# Forkhead box protein P3 (Foxp3) in Mus musculus

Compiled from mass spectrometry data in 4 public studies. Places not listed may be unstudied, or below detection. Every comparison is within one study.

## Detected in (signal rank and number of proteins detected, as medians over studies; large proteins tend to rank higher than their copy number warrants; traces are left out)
- induced regulatory T cells | no. 520 of 3800 (1 study)
- CD4+ T cells | no. 3700 of 7100 (3 studies, 3500 to 4300)

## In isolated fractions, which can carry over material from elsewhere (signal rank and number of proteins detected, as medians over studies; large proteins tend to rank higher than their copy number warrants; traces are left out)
- induced regulatory T cells, cell surface | no. 410 of 2400 (1 study)